# Metabolites in urine of critically ill, mechanically ventilated children (reversed-phase negative mode)

Single urine specimens were taken after intubation from children on mechanical ventilation in intensive care, as part of a study relating tobacco smoke and environmental exposures to the airway microbiome. Samples from exposed and unexposed children are combined. Extracts were analysed by high-resolution LC-MS using reversed-phase chromatography in negative ion mode, which favours organic acids.

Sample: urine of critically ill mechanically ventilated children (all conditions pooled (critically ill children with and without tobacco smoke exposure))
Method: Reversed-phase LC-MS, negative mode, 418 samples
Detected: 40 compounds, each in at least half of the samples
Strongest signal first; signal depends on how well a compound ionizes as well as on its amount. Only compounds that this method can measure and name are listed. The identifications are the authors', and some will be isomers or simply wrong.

name,detected in
Gluconic acid,333/418
Uridine,416/418
Palmitic acid,418/418
3-Hydroxy-3-methylglutaric acid,404/418
Galacturonic acid,403/418
Stearic acid,418/418
Suberic acid,370/418
Aminoadipic acid,413/418
Gulonolactone,414/418
Glutamine,386/418
Vanillylmandelic acid,376/418
2-Oxoglutaric acid,382/418
O-Acetylserine,405/418
Pantothenic acid,325/418
N-Acetylaspartic acid,409/418
Azelaic acid,286/418
N-Acetylneuraminic acid,296/418
N-Acetylasparagine,271/418
Fucose,365/418
N-Acetylglutamic acid,384/418
cis-4-Hydroxy-D-proline,323/418
Caffeic acid,284/418
Maleic acid,388/418
2-Oxoadipic acid,395/418
Linoleic acid,341/418
Lysine,341/418
2-Aminoisobutyric acid,345/418
Heptadecanoic acid,418/418
N-Acetylcysteine,276/418
Oxalic acid,417/418
Cystine,317/418
Phosphoethanolamine,351/418
Glucose 6-phosphate,225/418
gamma-Linolenic acid,369/418
Shikimic acid,241/418
Heptanoic acid,361/418
Docosahexaenoic acid,232/418
Ferulic acid,368/418
3-Phosphoglyceric acid,280/418
Arachidic acid,347/418

Many of the compounds are organic acids typical of urine, including gluconic acid, 3-hydroxy-3-methylglutaric acid, suberic and azelaic acids, vanillylmandelic acid (a catecholamine breakdown product) and pantothenic acid. Palmitic and stearic acids rank high, and these are common background compounds from plastics, so their levels should be read with caution. Medications and nutrition in intensive care may also shape this profile.